== Daphnia magna APZ42_011644 – Cytochrome b-c1 complex subunit Rieske, mitochondrial ==

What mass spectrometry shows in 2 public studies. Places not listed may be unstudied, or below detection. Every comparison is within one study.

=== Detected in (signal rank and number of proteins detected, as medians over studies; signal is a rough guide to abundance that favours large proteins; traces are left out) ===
  gut — rank 810 of 5000 (1 study)
  whole body — rank 900 of 4400 (1 study)
  whole organism — rank 800 of 2300 (1 study)